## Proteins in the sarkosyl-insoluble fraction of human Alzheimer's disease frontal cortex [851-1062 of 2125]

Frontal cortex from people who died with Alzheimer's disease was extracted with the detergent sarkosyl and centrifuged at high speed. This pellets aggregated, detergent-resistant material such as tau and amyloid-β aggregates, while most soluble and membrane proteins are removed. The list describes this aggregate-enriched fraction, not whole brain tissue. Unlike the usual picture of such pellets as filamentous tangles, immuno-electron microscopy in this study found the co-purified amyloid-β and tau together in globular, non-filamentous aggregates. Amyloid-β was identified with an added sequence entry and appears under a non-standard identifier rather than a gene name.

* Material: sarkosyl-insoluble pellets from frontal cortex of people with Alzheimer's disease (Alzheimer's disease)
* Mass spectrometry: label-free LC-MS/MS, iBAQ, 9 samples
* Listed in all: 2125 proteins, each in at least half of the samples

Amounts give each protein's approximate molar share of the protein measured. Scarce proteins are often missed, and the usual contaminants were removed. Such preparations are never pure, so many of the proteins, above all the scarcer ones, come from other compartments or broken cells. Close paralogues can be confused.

851. CKM, Creatine kinase M-type [P06732] — 17 ppm, known location: cytoplasm
852. DGKZ, Diacylglycerol kinase zeta [Q13574] — 17 ppm, seen in 8 of 9, known location: nucleus and cytoplasm
853. ITSN1, Intersectin-1 [Q15811] — 17 ppm, seen in 8 of 9, known location: endomembrane system and synapse
854. C4A, Complement C4-A [P0C0L4] — 17 ppm, known location: secreted and synapse
855. ACTL6B, Actin-like protein 6B [O94805] — 17 ppm, seen in 7 of 9, known location: nucleus
856. PRMT1, Protein arginine N-methyltransferase 1 [Q99873] — 17 ppm, seen in 5 of 9, known location: nucleus and nucleoplasm
857. TRIM25, E3 ubiquitin/ISG15 ligase TRIM25 [Q14258] — 17 ppm, seen in 8 of 9, known location: cytoplasm and stress granule
858. GCLM, Glutamate--cysteine ligase regulatory subunit [P48507] — 17 ppm, seen in 7 of 9
859. XPO1, Exportin-1 [O14980] — 17 ppm, seen in 7 of 9, known location: cytoplasm and nucleus
860. NCAN, Neurocan core protein [O14594] — 17 ppm, known location: secreted
861. U2AF2, Splicing factor U2AF 65 kDa subunit [P26368] — 17 ppm, seen in 5 of 9, known location: nucleus
862. CSNK1A1, Casein kinase I isoform alpha [P48729] — 17 ppm, seen in 7 of 9, known location: cytoplasm and cytoskeleton
863. FAF2, FAS-associated factor 2 [Q96CS3] — 17 ppm, seen in 6 of 9, known location: cytoplasm and lipid droplet
864. SPTBN2, Spectrin beta chain, non-erythrocytic 2 [O15020] — 17 ppm, seen in 7 of 9, known location: cytoplasm and cytoskeleton
865. G3BP2, Ras GTPase-activating protein-binding protein 2 [Q9UN86] — 17 ppm, seen in 8 of 9, known location: cytoplasm and stress granule
866. LAP3, Cytosol aminopeptidase [P28838] — 17 ppm, known location: cytoplasm
867. WRNIP1, ATPase WRNIP1 [Q96S55] — 17 ppm, seen in 8 of 9, known location: nucleus and cytoplasm
868. GAK, Cyclin-G-associated kinase [O14976] — 17 ppm, seen in 8 of 9, known location: cytoplasm and perinuclear region
869. SRSF2/SRSF8, Serine/arginine-rich splicing factor 2 [Q01130] — 17 ppm, seen in 8 of 9, known location: nucleus and nucleoplasm
870. RAB24, Ras-related protein Rab-24 [Q969Q5] — 17 ppm, seen in 7 of 9, known location: cytoplasm and cytosol
871. TERF2IP, Telomeric repeat-binding factor 2-interacting protein 1 [Q9NYB0] — 17 ppm, seen in 7 of 9, known location: nucleus and cytoplasm
872. ATPAF1, ATP synthase mitochondrial F1 complex assembly factor 1 [Q5TC12] — 17 ppm, seen in 8 of 9, known location: mitochondrion
873. ACTR3, Actin-related protein 3 [P61158] — 16 ppm, seen in 8 of 9, known location: cytoplasm and cytoskeleton
874. HMGB1/HMGB1P1, High mobility group protein B1 [P09429] — 16 ppm, seen in 8 of 9, known location: nucleus and chromosome
875. ATAT1, Alpha-tubulin N-acetyltransferase 1 [Q5SQI0] — 16 ppm, seen in 8 of 9, known location: cytoplasm and membrane
876. ST13/ST13P4/ST13P5, Hsc70-interacting protein [P50502] — 16 ppm, known location: cytoplasm
877. ARL6IP5, PRA1 family protein 3 [O75915] — 16 ppm, seen in 7 of 9, known location: endoplasmic reticulum and cell membrane
878. RAE1, mRNA export factor RAE1 [P78406] — 16 ppm, seen in 6 of 9, known location: cytoplasm and nucleus
879. EEF1G, Elongation factor 1-gamma [P26641] — 16 ppm, seen in 8 of 9
880. TBC1D17, TBC1 domain family member 17 [Q9HA65] — 16 ppm, seen in 8 of 9, known location: cytoplasmic vesicle and autophagosome
881. RAB23, Ras-related protein Rab-23 [Q9ULC3] — 16 ppm, seen in 6 of 9, known location: cell membrane and cytoplasm
882. RAB11FIP5, Rab11 family-interacting protein 5 [Q9BXF6] — 16 ppm, seen in 7 of 9, known location: cytoplasm and recycling endosome membrane
883. SEC14L2, SEC14-like protein 2 [O76054] — 16 ppm, seen in 7 of 9, known location: cytoplasm and nucleus
884. AP2B1, AP-2 complex subunit beta [P63010] — 16 ppm, known location: cell membrane and membrane
885. FARSB, Phenylalanine--tRNA ligase beta subunit [Q9NSD9] — 16 ppm, seen in 7 of 9, known location: cytoplasm
886. RAB3GAP1, Rab3 GTPase-activating protein catalytic subunit [Q15042] — 16 ppm, seen in 7 of 9, known location: cytoplasm and endoplasmic reticulum
887. SEPTIN6, Septin-6 [Q14141] — 16 ppm, seen in 8 of 9, known location: cytoplasm and cytoskeleton
888. NSFL1C, NSFL1 cofactor p47 [Q9UNZ2] — 16 ppm, known location: nucleus and Golgi
889. ARL1, ADP-ribosylation factor-like protein 1 [P40616] — 16 ppm, seen in 7 of 9, known location: Golgi and membrane
890. RPSA, Small ribosomal subunit protein uS2 [P08865] — 16 ppm, known location: cell membrane and cytoplasm
891. MAST3, Microtubule-associated serine/threonine-protein kinase 3 [O60307] — 16 ppm, seen in 8 of 9, known location: cytoplasm
892. ANXA2/ANXA2P2, Annexin A2 [P07355] — 16 ppm, seen in 8 of 9, known location: secreted and extracellular space
893. STAT5B/STAT5A, Signal transducer and activator of transcription 5B [P51692] — 16 ppm, seen in 7 of 9, known location: cytoplasm and nucleus
894. RBM8A, RNA-binding protein 8A [Q9Y5S9] — 16 ppm, seen in 6 of 9, known location: nucleus and cytoplasm
895. APBB1, Amyloid beta precursor protein binding family B member 1 [O00213] — 16 ppm, seen in 7 of 9, known location: cell membrane and cytoplasm
896. ATP5MF, ATP synthase F(0) complex subunit f, mitochondrial [P56134] — 16 ppm, seen in 6 of 9, known location: mitochondrion
897. A2M, Alpha-2-macroglobulin [P01023] — 15 ppm, known location: secreted
898. RPL28, Large ribosomal subunit protein eL28 [P46779] — 15 ppm, seen in 8 of 9, known location: cytoplasm
899. ARF5, ADP-ribosylation factor 5 [P84085] — 15 ppm, seen in 6 of 9, known location: Golgi and cytoplasm
900. NUTF2, Nuclear transport factor 2 [P61970] — 15 ppm, seen in 7 of 9, known location: cytoplasm and cytosol
901. ITPKA, Inositol-trisphosphate 3-kinase A [P23677] — 15 ppm, seen in 6 of 9, known location: cytoplasm and cytoskeleton
902. DGKG, Diacylglycerol kinase gamma [P49619] — 15 ppm, seen in 7 of 9, known location: membrane and cytoplasm
903. PPIL1, Peptidyl-prolyl cis-trans isomerase-like 1 [Q9Y3C6] — 15 ppm, seen in 7 of 9, known location: nucleus
904. FSD1L, FSD1-like protein [Q9BXM9] — 15 ppm, seen in 7 of 9
905. TOM1, Target of Myb1 membrane trafficking protein [O60784] — 15 ppm, seen in 8 of 9, known location: cytoplasm and endosome membrane
906. RPS24, Small ribosomal subunit protein eS24 [P62847] — 15 ppm, seen in 7 of 9, known location: cytoplasm and nucleus
907. HSPA5, Endoplasmic reticulum chaperone BiP [P11021] — 15 ppm, known location: endoplasmic reticulum and melanosome
908. RPS3, Small ribosomal subunit protein uS3 [P23396] — 15 ppm, known location: cytoplasm and nucleus
909. PPP1R8, Nuclear inhibitor of protein phosphatase 1 [Q12972] — 15 ppm, seen in 7 of 9, known location: nucleus and cytoplasm
910. ABLIM2, Actin-binding LIM protein 2 [Q6H8Q1] — 15 ppm, seen in 7 of 9, known location: cytoplasm
911. SKP1, S-phase kinase-associated protein 1 [P63208] — 15 ppm
912. ARL8A, ADP-ribosylation factor-like protein 8A [Q96BM9] — 15 ppm, seen in 6 of 9, known location: late endosome membrane and lysosome
913. OLA1, Obg-like ATPase 1 [Q9NTK5] — 15 ppm, seen in 7 of 9, known location: cytoplasm and nucleus
914. GOPC, Golgi-associated PDZ and coiled-coil motif-containing protein [Q9HD26] — 15 ppm, seen in 8 of 9, known location: cytoplasm and Golgi
915. CNN3, Calponin-3 [Q15417] — 15 ppm, seen in 8 of 9
916. RAB3GAP2, Rab3 GTPase-activating protein non-catalytic subunit [Q9H2M9] — 15 ppm, seen in 7 of 9, known location: cytoplasm and endoplasmic reticulum
917. ACTR1A, Alpha-centractin [P61163] — 15 ppm, seen in 8 of 9, known location: cytoplasm and cytoskeleton
918. ALDH5A1, Succinate-semialdehyde dehydrogenase, mitochondrial [P51649] — 15 ppm, known location: mitochondrion
919. EHD2, EH domain-containing protein 2 [Q9NZN4] — 15 ppm, seen in 8 of 9, known location: cell membrane and membrane
920. WDR59, GATOR2 complex protein WDR59 [Q6PJI9] — 15 ppm, seen in 8 of 9, known location: lysosome
921. CORO1B, Coronin-1B [Q9BR76] — 15 ppm, known location: cytoplasm and cytoskeleton
922. ADH5, Alcohol dehydrogenase class-3 [P11766] — 15 ppm, known location: cytoplasm
923. KHDRBS3, KH domain-containing, RNA-binding, signal transduction-associated protein 3 [O75525] — 15 ppm, seen in 7 of 9, known location: nucleus
924. IGHM, Immunoglobulin heavy constant mu [P01871] — 15 ppm, seen in 7 of 9, known location: secreted and cell membrane
925. CACYBP, Calcyclin-binding protein [Q9HB71] — 15 ppm, seen in 6 of 9, known location: nucleus and cytoplasm
926. PTPRN, Receptor-type tyrosine-protein phosphatase-like N [Q16849] — 14 ppm, seen in 6 of 9, known location: membrane and cytoplasmic vesicle
927. PREPL, Prolyl endopeptidase-like [Q4J6C6] — 14 ppm, seen in 5 of 9, known location: cytoplasm and cytosol
928. ARL6IP4, ADP-ribosylation factor-like protein 6-interacting protein 4 [Q66PJ3] — 14 ppm, seen in 7 of 9, known location: nucleus and nucleolus
929. DNAJB6, DnaJ homolog subfamily B member 6 [O75190] — 14 ppm, seen in 8 of 9, known location: cytoplasm and perinuclear region
930. DCTN1, Dynactin subunit 1 [Q14203] — 14 ppm, seen in 8 of 9, known location: cytoplasm and cytoskeleton
931. KLHL22, Kelch-like protein 22 [Q53GT1] — 14 ppm, seen in 8 of 9, known location: cytoplasm and cytosol
932. PPP2R5D, Serine/threonine-protein phosphatase 2A 56 kDa regulatory subunit delta isoform [Q14738] — 14 ppm, seen in 7 of 9, known location: cytoplasm and nucleus
933. TBCD, Tubulin-specific chaperone D [Q9BTW9] — 14 ppm, seen in 7 of 9, known location: cell junction and tight junction
934. ERMN, Ermin [Q8TAM6] — 14 ppm, known location: cytoplasm and cytoskeleton
935. RPL36AL/RPL36A, Ribosomal protein eL42-like [Q969Q0] — 14 ppm, seen in 5 of 9, known location: cytoplasm
936. MADD, MAP kinase-activating death domain protein [Q8WXG6] — 14 ppm, seen in 7 of 9, known location: cell membrane and cytoplasm
937. DAPK3, Death-associated protein kinase 3 [O43293] — 14 ppm, seen in 7 of 9, known location: nucleus and pml body
938. RPS15A, Small ribosomal subunit protein uS8 [P62244] — 14 ppm, seen in 8 of 9, known location: cytoplasm and nucleus
939. GSPT1, Eukaryotic peptide chain release factor GTP-binding subunit ERF3A [P15170] — 14 ppm
940. NANS, N-acetylneuraminate-9-phosphate synthase [Q9NR45] — 14 ppm, seen in 7 of 9
941. PCYT2, Ethanolamine-phosphate cytidylyltransferase [Q99447] — 14 ppm, seen in 6 of 9
942. PAFAH1B3, Platelet-activating factor acetylhydrolase IB subunit alpha1 [Q15102] — 14 ppm, seen in 5 of 9, known location: cytoplasm
943. IGSF8, Immunoglobulin superfamily member 8 [Q969P0] — 14 ppm, known location: cell membrane
944. PRPF19, Pre-mRNA-processing factor 19 [Q9UMS4] — 14 ppm, seen in 6 of 9, known location: nucleus and nucleoplasm
945. NDRG2, Protein NDRG2 [Q9UN36] — 14 ppm, known location: cytoplasm and perinuclear region
946. TLN1, Talin-1 [Q9Y490] — 14 ppm, seen in 8 of 9, known location: cell projection and ruffle membrane
947. PRKDC, DNA-dependent protein kinase catalytic subunit [P78527] — 14 ppm, seen in 7 of 9, known location: nucleus and nucleolus
948. COMT, Catechol O-methyltransferase [P21964] — 14 ppm, seen in 5 of 9, known location: cytoplasm and cell membrane
949. NUDCD3, NudC domain-containing protein 3 [Q8IVD9] — 14 ppm, seen in 6 of 9
950. ANP32A, Acidic leucine-rich nuclear phosphoprotein 32 family member A [P39687] — 14 ppm, seen in 8 of 9, known location: nucleus and cytoplasm
951. CARM1, Histone-arginine methyltransferase CARM1 [Q86X55] — 14 ppm, seen in 5 of 9, known location: nucleus and cytoplasm
952. NUDT11, Diphosphoinositol polyphosphate phosphohydrolase 3-beta [Q96G61] — 14 ppm, seen in 6 of 9, known location: cytoplasm
953. ACSL3, Fatty acid CoA ligase Acsl3 [O95573] — 14 ppm, seen in 6 of 9, known location: mitochondrion and peroxisome
954. ELAVL1, ELAV-like protein 1 [Q15717] — 14 ppm, seen in 8 of 9, known location: cytoplasm and nucleus
955. IDH3A, Isocitrate dehydrogenase [NAD] subunit alpha, mitochondrial [P50213] — 14 ppm, seen in 8 of 9, known location: mitochondrion
956. UBE2M, NEDD8-conjugating enzyme Ubc12 [P61081] — 14 ppm, seen in 8 of 9
957. DNAJB1, DnaJ homolog subfamily B member 1 [P25685] — 14 ppm, seen in 5 of 9, known location: cytoplasm and nucleus
958. TBC1D9B, TBC1 domain family member 9B [Q66K14] — 14 ppm, seen in 7 of 9, known location: membrane
959. PRPF31, U4/U6 small nuclear ribonucleoprotein Prp31 [Q8WWY3] — 14 ppm, seen in 5 of 9, known location: nucleus and cajal body
960. DYNLL2, Dynein light chain 2, cytoplasmic [Q96FJ2] — 14 ppm, seen in 6 of 9, known location: cytoplasm and cytoskeleton
961. PYGM, Glycogen phosphorylase, muscle form [P11217] — 14 ppm
962. CELF1, CUGBP Elav-like family member 1 [Q92879] — 14 ppm, seen in 7 of 9, known location: nucleus and cytoplasm
963. MYH7B, Myosin-7B [A7E2Y1] — 14 ppm, known location: membrane
964. SUB1, Activated RNA polymerase II transcriptional coactivator p15 [P53999] — 14 ppm, seen in 8 of 9, known location: nucleus
965. PTEN, Phosphatidylinositol 3,4,5-trisphosphate 3-phosphatase and dual-specificity protein phosphatase PTEN [P60484] — 14 ppm, seen in 7 of 9, known location: cytoplasm and nucleus
966. SEC31A, Protein transport protein Sec31A [O94979] — 14 ppm, seen in 8 of 9, known location: cytoplasm and cytoplasmic vesicle
967. RCC1, Regulator of chromosome condensation [P18754] — 14 ppm, seen in 5 of 9, known location: nucleus and chromosome
968. PRKN, E3 ubiquitin-protein ligase parkin [O60260] — 14 ppm, seen in 7 of 9, known location: cytoplasm and cytosol
969. RBM4B, RNA-binding protein 4B [Q9BQ04] — 13 ppm, seen in 8 of 9, known location: nucleus and nucleolus
970. ECHS1, Enoyl-CoA hydratase, mitochondrial [P30084] — 13 ppm, seen in 8 of 9, known location: mitochondrion
971. TBK1, Serine/threonine-protein kinase TBK1 [Q9UHD2] — 13 ppm, seen in 7 of 9, known location: cytoplasm
972. GABARAPL2, Gamma-aminobutyric acid receptor-associated protein-like 2 [P60520] — 13 ppm, known location: cytoplasmic vesicle and autophagosome
973. KHSRP, Far upstream element-binding protein 2 [Q92945] — 13 ppm, seen in 8 of 9, known location: nucleus and cytoplasm
974. LONP1, Lon protease homolog, mitochondrial [P36776] — 13 ppm, seen in 7 of 9, known location: mitochondrion
975. NNT, NAD(P) transhydrogenase, mitochondrial [Q13423] — 13 ppm, seen in 6 of 9, known location: mitochondrion
976. FXR2, RNA-binding protein FXR2 [P51116] — 13 ppm, seen in 7 of 9, known location: cytoplasm and cytoplasmic ribonucleoprotein granule
977. AGAP1, Arf-GAP with GTPase, ANK repeat and PH domain-containing protein 1 [Q9UPQ3] — 13 ppm, seen in 8 of 9, known location: cytoplasm
978. EEF1B2, Elongation factor 1-beta [P24534] — 13 ppm, seen in 6 of 9
979. OXSR1, Serine/threonine-protein kinase OSR1 [O95747] — 13 ppm, seen in 7 of 9, known location: cytoplasm
980. ADD2, Beta-adducin [P35612] — 13 ppm, known location: cytoplasm and cytoskeleton
981. CYRIA, CYFIP-related Rac1 interactor A [Q9H0Q0] — 13 ppm, seen in 6 of 9, known location: membrane
982. SH3GLB2, Endophilin-B2 [Q9NR46] — 13 ppm, seen in 8 of 9, known location: cytoplasm
983. PLAA, Phospholipase A-2-activating protein [Q9Y263] — 13 ppm, seen in 7 of 9, known location: nucleus and cytoplasm
984. EDF1, Endothelial differentiation-related factor 1 [O60869] — 13 ppm, known location: cytoplasm and nucleus
985. MRTFB, Myocardin-related transcription factor B [Q9ULH7] — 13 ppm, seen in 7 of 9, known location: nucleus
986. SYNGR3, Synaptogyrin-3 [O43761] — 13 ppm, seen in 7 of 9, known location: cytoplasmic vesicle and secretory vesicle
987. LMNA, Prelamin-A/C [P02545] — 13 ppm, known location: nucleus and nucleoplasm
988. EZR, Ezrin [P15311] — 13 ppm, seen in 7 of 9, known location: apical cell membrane and cell projection
989. LSAMP, Limbic system-associated membrane protein [Q13449] — 13 ppm, seen in 8 of 9, known location: cell membrane
990. HSPA9, Stress-70 protein, mitochondrial [P38646] — 13 ppm, known location: mitochondrion and nucleus
991. SYT11, Synaptotagmin-11 [Q9BT88] — 13 ppm, known location: cytoplasmic vesicle membrane and perikaryon
992. STK38L, Serine/threonine-protein kinase 38-like [Q9Y2H1] — 13 ppm, seen in 8 of 9, known location: cytoplasm and cytoskeleton
993. CRTC1, CREB-regulated transcription coactivator 1 [Q6UUV9] — 13 ppm, seen in 7 of 9, known location: cytoplasm and nucleus
994. MKRN2, E3 ubiquitin-protein ligase makorin-2 [Q9H000] — 13 ppm, seen in 8 of 9, known location: cytoplasm and nucleus
995. H2AZ2/H2AZ1, Histone H2A.V [Q71UI9] — 13 ppm, seen in 7 of 9, known location: nucleus and chromosome
996. TPP1, Tripeptidyl-peptidase 1 [O14773] — 13 ppm, known location: lysosome and melanosome
997. AKAP12, A-kinase anchor protein 12 [Q02952] — 13 ppm, known location: cytoplasm and cell cortex
998. SERPINE2, Glia-derived nexin [P07093] — 13 ppm, seen in 7 of 9, known location: secreted and extracellular space
999. EIPR1, EARP and GARP complex-interacting protein 1 [Q53HC9] — 13 ppm, seen in 7 of 9, known location: Golgi
1000. ARHGAP44, Rho GTPase-activating protein 44 [Q17R89] — 12 ppm, seen in 6 of 9, known location: cell projection and dendritic spine
1001. RPL23, Large ribosomal subunit protein uL14 [P62829] — 12 ppm, seen in 8 of 9, known location: cytoplasm
1002. OXR1, Oxidation resistance protein 1 [Q8N573] — 12 ppm, seen in 7 of 9, known location: mitochondrion
1003. RASGRF2, Ras-specific guanine nucleotide-releasing factor 2 [O14827] — 12 ppm, seen in 8 of 9, known location: cytoplasm and cell membrane
1004. RIDA, 2-iminobutanoate/2-iminopropanoate deaminase [P52758] — 12 ppm, seen in 7 of 9, known location: cytoplasm and nucleus
1005. VPS26B, Vacuolar protein sorting-associated protein 26B [Q4G0F5] — 12 ppm, seen in 7 of 9, known location: cytoplasm and membrane
1006. ACTR1B, Beta-centractin [P42025] — 12 ppm, seen in 7 of 9, known location: cytoplasm and cytoskeleton
1007. DLGAP1, Disks large-associated protein 1 [O14490] — 12 ppm, seen in 8 of 9, known location: cell membrane and postsynaptic density
1008. AP2A2, AP-2 complex subunit alpha-2 [O94973] — 12 ppm, seen in 8 of 9, known location: cell membrane and membrane
1009. RPL37A, Large ribosomal subunit protein eL43 [P61513] — 12 ppm, seen in 6 of 9, known location: cytoplasm
1010. GRHPR, Glyoxylate reductase/hydroxypyruvate reductase [Q9UBQ7] — 12 ppm, seen in 7 of 9
1011. VPS4A, Vacuolar protein sorting-associated protein 4A [Q9UN37] — 12 ppm, known location: late endosome membrane and midbody
1012. SHTN1, Shootin-1 [A0MZ66] — 12 ppm, seen in 7 of 9, known location: perikaryon and cell projection
1013. PIP4K2A, Phosphatidylinositol 5-phosphate 4-kinase type-2 alpha [P48426] — 12 ppm, known location: cell membrane and nucleus
1014. OMG, Oligodendrocyte-myelin glycoprotein [P23515] — 12 ppm, known location: cell membrane
1015. AHCYL1, S-adenosylhomocysteine hydrolase-like protein 1 [O43865] — 12 ppm, known location: endoplasmic reticulum and cytoplasm
1016. RBM12B, RNA-binding protein 12B [Q8IXT5] — 12 ppm, seen in 8 of 9
1017. RAP1GAP2, Rap1 GTPase-activating protein 2 [Q684P5] — 12 ppm, seen in 7 of 9, known location: cytoplasm and perinuclear region
1018. SHC3, SHC-transforming protein 3 [Q92529] — 12 ppm, seen in 7 of 9
1019. PTRHD1, Putative peptidyl-tRNA hydrolase PTRHD1 [Q6GMV3] — 12 ppm, seen in 6 of 9
1020. COPE, Coatomer subunit epsilon [O14579] — 12 ppm, seen in 5 of 9, known location: cytoplasm and Golgi
1021. WDFY1, WD repeat and FYVE domain-containing protein 1 [Q8IWB7] — 12 ppm, seen in 6 of 9, known location: early endosome
1022. GATD1, Glutamine amidotransferase-like class 1 domain-containing protein 1 [Q8NB37] — 12 ppm, seen in 6 of 9, known location: secreted and early endosome
1023. GALK1, Galactokinase [P51570] — 12 ppm, seen in 7 of 9
1024. GART, Trifunctional purine biosynthetic protein adenosine-3 [P22102] — 12 ppm, seen in 7 of 9
1025. GRM5, Metabotropic glutamate receptor 5 [P41594] — 12 ppm, seen in 8 of 9, known location: cell membrane
1026. STUB1, E3 ubiquitin-protein ligase CHIP [Q9UNE7] — 12 ppm, seen in 7 of 9, known location: cytoplasm and nucleus
1027. ACSL6, Long-chain-fatty-acid--CoA ligase 6 [Q9UKU0] — 12 ppm, seen in 5 of 9, known location: mitochondrion and peroxisome
1028. APPL1, DCC-interacting protein 13-alpha [Q9UKG1] — 12 ppm, seen in 6 of 9, known location: early endosome membrane and nucleus
1029. CCAR2, Cell cycle and apoptosis regulator protein 2 [Q8N163] — 12 ppm, known location: nucleus and cytoplasm
1030. PUF60, Poly(U)-binding-splicing factor PUF60 [Q9UHX1] — 12 ppm, seen in 5 of 9, known location: nucleus
1031. ATP5F1D, ATP synthase F(1) complex subunit delta, mitochondrial [P30049] — 12 ppm, seen in 6 of 9, known location: mitochondrion
1032. DDX42, ATP-dependent RNA helicase DDX42 [Q86XP3] — 12 ppm, seen in 6 of 9, known location: cytoplasm and nucleus
1033. RAB21, Ras-related protein Rab-21 [Q9UL25] — 12 ppm, seen in 8 of 9, known location: endoplasmic reticulum and Golgi
1034. DCTN2, Dynactin subunit 2 [Q13561] — 12 ppm, seen in 7 of 9, known location: cytoplasm and cytoskeleton
1035. ATP1A2, Sodium/potassium-transporting ATPase subunit alpha-2 [P50993] — 12 ppm, known location: membrane and cell membrane
1036. DGKQ, Diacylglycerol kinase theta [P52824] — 12 ppm, seen in 7 of 9, known location: cytoplasm and cytosol
1037. RHOB, Rho-related GTP-binding protein RhoB [P62745] — 11 ppm, seen in 8 of 9, known location: late endosome membrane and cell membrane
1038. PSMC2, 26S proteasome regulatory subunit 7 [P35998] — 11 ppm, seen in 8 of 9, known location: cytoplasm
1039. POR, NADPH--cytochrome P450 reductase [P16435] — 11 ppm, seen in 7 of 9, known location: endoplasmic reticulum
1040. NPEPPS, Puromycin-sensitive aminopeptidase [P55786] — 11 ppm, known location: cytoplasm and cytosol
1041. MSRA, Mitochondrial peptide methionine sulfoxide reductase [Q9UJ68] — 11 ppm, seen in 7 of 9, known location: mitochondrion and cytoplasm
1042. HSPA4, Heat shock 70 kDa protein 4 [P34932] — 11 ppm, known location: cytoplasm
1043. KIFBP, KIF-binding protein [Q96EK5] — 11 ppm, seen in 7 of 9, known location: cytoplasm and cytoskeleton
1044. PRKCI, Protein kinase C iota type [P41743] — 11 ppm, seen in 7 of 9, known location: cytoplasm and membrane
1045. CTPS1, CTP synthase 1 [P17812] — 11 ppm, seen in 7 of 9, known location: cytoplasm and cytosol
1046. RBBP4, Histone-binding protein RBBP4 [Q09028] — 11 ppm, seen in 7 of 9, known location: nucleus and chromosome
1047. ATP6V1G2/ATP6V1G1, V-type proton ATPase subunit G 2 [O95670] — 11 ppm, seen in 6 of 9, known location: melanosome and cytoplasmic vesicle
1048. CAPG, Macrophage-capping protein [P40121] — 11 ppm, seen in 7 of 9, known location: nucleus and cytoplasm
1049. TALDO1, Transaldolase [P37837] — 11 ppm, seen in 8 of 9, known location: nucleus and cytoplasm
1050. TAB1, TGF-beta-activated kinase 1 and MAP3K7-binding protein 1 [Q15750] — 11 ppm, seen in 7 of 9, known location: cytoplasm and cytosol
1051. HAPLN4, Hyaluronan and proteoglycan link protein 4 [Q86UW8] — 11 ppm, seen in 8 of 9, known location: secreted and extracellular space
1052. PLCB1, 1-phosphatidylinositol 4,5-bisphosphate phosphodiesterase beta-1 [Q9NQ66] — 11 ppm, seen in 7 of 9, known location: nucleus and cytoplasm
1053. NAGK, N-acetyl-D-glucosamine kinase [Q9UJ70] — 11 ppm, seen in 6 of 9
1054. SRSF3, Serine/arginine-rich splicing factor 3 [P84103] — 11 ppm, seen in 6 of 9, known location: nucleus and cytoplasm
1055. CAT, Catalase [P04040] — 11 ppm, known location: peroxisome
1056. RPL13, Large ribosomal subunit protein eL13 [P26373] — 11 ppm, seen in 8 of 9, known location: cytoplasm
1057. HBS1L, HBS1-like protein [Q9Y450] — 11 ppm, seen in 7 of 9, known location: cytoplasm
1058. SRR, Serine racemase [Q9GZT4] — 11 ppm, seen in 7 of 9
1059. CPVL, Probable serine carboxypeptidase CPVL [Q9H3G5] — 11 ppm, seen in 5 of 9
1060. USP14, Ubiquitin carboxyl-terminal hydrolase 14 [P54578] — 11 ppm, seen in 5 of 9, known location: cytoplasm and cell membrane
1061. MAST1, Microtubule-associated serine/threonine-protein kinase 1 [Q9Y2H9] — 11 ppm, seen in 7 of 9, known location: cell membrane and cytoplasm
1062. RPS6KA2, Ribosomal protein S6 kinase alpha-2 [Q15349] — 11 ppm, seen in 8 of 9, known location: nucleus and cytoplasm